Title: Proteome of germinal vesicle oocytes from Padi6 heterozygous mice (1 to 553 of 3871)

Fully grown germinal vesicle oocytes were collected from mice carrying one disrupted copy of Padi6 and analysed whole. PADI6 is a catalytically inactive member of the peptidyl-arginine deiminase family and a core component of the cytoplasmic lattices, filament bundles built from subcortical maternal complex proteins. These heterozygous oocytes serve as the control for Padi6 knockout oocytes.

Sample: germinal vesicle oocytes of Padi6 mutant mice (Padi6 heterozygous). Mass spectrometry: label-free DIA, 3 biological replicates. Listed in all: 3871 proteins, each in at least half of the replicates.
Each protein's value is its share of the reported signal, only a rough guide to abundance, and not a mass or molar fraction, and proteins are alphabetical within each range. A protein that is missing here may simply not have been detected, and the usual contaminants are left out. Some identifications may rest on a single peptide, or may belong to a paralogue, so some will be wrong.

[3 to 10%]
- Actb
- Ldha
- Ldhb
- Zp2

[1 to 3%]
- Actbl2
- Eef1a1
- Khdc3
- Nlrp14
- Ooep
- Padi6
- Prdx1
- Skp1
- Tle6
- Tuba1a
- Ubb/Ubc/Rps27a/…
- Uchl1
- Zp3

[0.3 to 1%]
- Ahsa1
- Akr1b1
- Calr
- Dnmt1
- G6pdx
- Gdpd1
- Gyg1
- Hsp90aa1
- Hsp90ab1
- Hsp90b1
- Hspa2
- Hspa5
- Hspa8
- Nlrp4f
- Nlrp5
- Npm2
- Oas1d
- Pdia3
- Pebp1
- Pecr
- Pkm
- Pla2g4c
- Prdx2
- Rdx
- Sod1
- Tubb2a
- Tubb4b
- Ube2d3
- Uhrf1
- Upf2
- Ybx2
- Ywhaz
- Zp1

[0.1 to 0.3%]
- Aass
- Actg1
- Adss2
- Akr1a1
- Alb
- Aldh2
- Aldh7a1
- Aldh9a1
- Anxa7
- Astl
- Atp5f1a
- Atp5f1b
- Bpgm
- Calm1/Calm2/Calm3
- Canx
- Cfl1
- Chchd2
- Ckb
- Cltc
- Cox4i1
- Cryl1
- Cul1
- Ddb1
- Ddx19a
- Eef2
- Eif4a1
- Eno1
- Gapdh
- Gdi2
- Gsta4
- Gstm2
- Gstm5
- H2ax
- H4c1
- Hspa1b/Hspa1a
- Hspa4
- Hspa9
- Hspd1
- Hspe1
- Hsph1
- Igf2bp2
- Lcp1
- Mtmr14
- Nlrp4e
- Nlrp9b
- Nsf
- Nudt5
- P4hb
- Paox
- Plaa
- Ppia
- Prdx5
- Rab11a
- Rab1a
- Ran
- Slc25a5
- Spin1
- Src
- St13
- Stip1
- Sugp1
- Tanc2
- Tubb2b
- Tubb6
- Uba1
- Ube2k
- Vapa
- Vcp
- Ybx3
- Ywhab
- Ywhae
- Ywhag
- Ywhaq
- Zbed3

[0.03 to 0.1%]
- Abcb6
- Acat1
- Acox3
- Acp1
- Actn1
- Afg3l2
- Ahcy
- Aifm1
- Ak2
- Ak4
- Akap1
- Aldh4a1
- Aldoa
- Anxa6
- Ap1b1
- Apeh
- Arcn1
- Arf3/Arf1
- Arg2
- Arhgdia
- Arl8b
- Atg14
- Atg16l1
- Atp1a1
- Atp1a3
- Atp2a2
- Atp6v1b2
- Cand1
- Carhsp1
- Cct2
- Cct3
- Cct4
- Cct5
- Cct6a
- Cct7
- Cct8
- Cdc42
- Cdk1
- Cdo1
- Cfl2
- Clta
- Clu
- Copa
- Copb2
- Cops4
- Cops5
- Cops7a
- Cops8
- Coq6
- Cox6b1
- Cox6c
- Cpeb1
- Creld2
- Cs
- Cul3
- Cul4b
- Cyb5r3
- Daglb
- Ddost
- Ddx3x
- Ddx6
- Dlat
- Dld
- Dlst
- Dnaja2
- Dnaja4
- Dnajb11
- Dnajb6
- Dnm1l
- Dppa3
- Dtx2
- Dync1h1
- Dynll1
- Dynll2
- Ecpas
- Eea1
- Eef1b
- Eef1d
- Eef1g
- Eftud2
- Eif4e1b
- Eif4e3
- Eif4enif1
- Eif5a
- Elavl2
- Esrp1
- Fahd2a
- Fam151a
- Fau
- Fbxw15
- Fh
- Fkbp1a
- Fkbp2
- Flnb
- Fxr1
- G3bp2
- Galm
- Ganab
- Gatd3
- Gda
- Gdf9
- Get3
- Ggct
- Gmds
- Gnb2
- Gnl1
- Gpi
- Gps1
- Gpx1
- Grhpr
- Gsta1
- Gstp1
- H2bc7/H2bc14/H2bc3/…
- H3-5/H3c1/H3c2/…
- Hadhb
- Hbb-b2
- Hint1
- Hnrnpa2b1
- Hsd17b10
- Hsd17b4
- Hyou1
- Idh3a
- Immt
- Impdh2
- Insrr
- Isyna1
- Jpt2
- Khdc1c
- Kif21a
- Kpna2
- Kpnb1
- Lamp1
- Ldhc
- Lonp1
- Lsm14b
- Map4
- Marchf5
- Mat2b
- Mdh1
- Mdh2
- Mecr
- Mfge8
- Mgst3
- Miox
- Mras
- Mtco2
- Mvp
- Mycbp
- Myh10
- Myh11
- Myh9
- Myl12b
- Nap1l4
- Nasp
- Ncl
- Ndufa4
- Nexn
- Nipsnap2
- Nlrp4b
- Nlrp4c
- Nlrp9c
- Nsfl1c
- Nudc
- Oas1c
- Ogdh
- Otub1
- Pafah1b1
- Pafah1b3
- Park7
- Pcbp1
- Pcbp2
- Pdcd5
- Pdcd6ip
- Pdha1
- Pdia4
- Pdia6
- Pfdn2
- Pfn1
- Pgk1
- Pgs1
- Phb1
- Phb2
- Plac8
- Pls1
- Pls3
- Ppib
- Prdx3
- Prkcsh
- Psmd5
- Psmd9
- Psmf1
- Ptbp2
- Ptma
- Puf60
- Qars1
- Rab14
- Rab2a
- Rab5a
- Rab7a
- Rab8a
- Rad23b
- Ranbp1
- Rbpms2
- Rbx1
- Rgn
- Rnf114
- Rpl13
- Rpl14
- Rpl18
- Rpl22
- Rpl23a
- Rpl26
- Rpl27a
- Rpl28
- Rpl4
- Rpl6
- Rpl7
- Rpl8
- Rplp1
- Rplp2
- Rpn1
- Rpn2
- Rps16
- Rps18
- Rps2
- Rps25
- Rps28
- Rps3
- Rps3a
- Rps4x
- Rps6
- Rps7
- Rps8
- Rps9
- Rpsa
- Rufy1
- Sec61b
- Slc25a15
- Slc25a3
- Slc25a31
- Slc25a4
- Snf8
- Sugt1
- Tacc3
- Tcp1
- Tfam
- Thop1
- Tkt
- Tmem14c
- Tmsb10
- Tomm34
- Tpd52
- Tpt1
- Tuba3a
- Tuba4a
- Tubb4a
- Tubb5
- Ube2g1
- Ube2m
- Ube2v1
- Vapb
- Vat1
- Vdac2
- Vdac3
- Vps26a
- Vps39
- Wdr1
- Zar1

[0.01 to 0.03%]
- Aco2
- Actn4
- Adh5
- Akap12
- Akr7a2
- Aldh6a1
- Ap1m2
- Ap2b1
- Apoo
- Arf5
- Atp5me
- Atp5mf
- Atp5pb
- Atp6v1a
- Atp6v1e1
- Atp6v1g1
- Btf3l4
- C1qbp
- Capza1
- Cbr1
- Ccdc50
- Ccdc6
- Cdv3
- Clpb
- Cltb
- Copb1
- Coro1c
- Cox5a
- Cpt2
- Cse1l
- Ctps1
- Cyb5a
- Dcaf8
- Dcakd
- Dctpp1
- Dnaja1
- Dnajc7
- Dppa5a
- Dstn
- Edc4
- Eef2k
- Eif2s1
- Eif2s2
- Eif3j2
- Eif4b
- Eif4g2
- Esd
- Fam3c
- Fbp1
- Fkbp4
- Fmnl3
- Gbe1
- Glrx3
- Gnas
- Gnpda2
- Gsr
- Gsto1
- Gstt2
- Hars1
- Hdlbp
- Hectd3
- Hibadh
- Hnrnpa1
- Hnrnpa3
- Hnrnpk
- Igbp1
- Kbtbd8
- Kdm2b
- Lrrc47
- Lsm3
- Lsm6
- Me1
- Mea1
- Mthfd1
- Myo1b
- Myo5b
- Naca
- Naxe
- Ncstn
- Nln
- Nlrp4a
- Nt5c2
- Nudcd3
- Pabpc1
- Paip1
- Pank2
- Parl
- Pcna
- Pdzk1
- Pfn2
- Polr2d
- Ppp2ca
- Ppp2r1a
- Psma1
- Psmb1
- Psmb5
- Psmb6
- Psmc2
- Psmd2
- Psmd4
- Ptges3
- Pttg1
- Pycr3
- Qdpr
- Rab11b
- Rab1b
- Rab21
- Rab3gap1
- Rab3gap2
- Rack1
- Rap1a
- Rars1
- Rdh11
- Reep5
- Rhot1
- Rhpn2
- Rpl11
- Rpl12
- Rpl13a
- Rpl15
- Rpl19
- Rpl27
- Rpl36
- Rplp0
- Rps10
- Rps13
- Rps14
- Rps15a
- Ruvbl1
- Ruvbl2
- Samm50
- Ski
- Slc3a2
- Snx12
- Snx3
- Srm
- Stt3b
- Syncrip
- Tbcb
- Tm9sf2
- Tmed9
- Tpd52l2
- Tpmt
- Tuba1c
- Txndc5
- Txnl1
- Txnrd1
- Uba6
- Ube2n
- Ube2s
- Upf1
- Uqcrc2
- Usp15
- Usp5
- Usp9x
- Vac14
- Vamp3
- Vamp7
- Vma22
- Vps35
- Ywhah

Zona pellucida glycoproteins and lactate dehydrogenase B dominate the top of the list. Subcortical maternal complex members Ooep, Tle6, Padi6, Khdc3, Nlrp5 and Nlrp14 are highly abundant, alongside stored maternal factors such as Uhrf1, Dnmt1, Ybx2 and Npm2.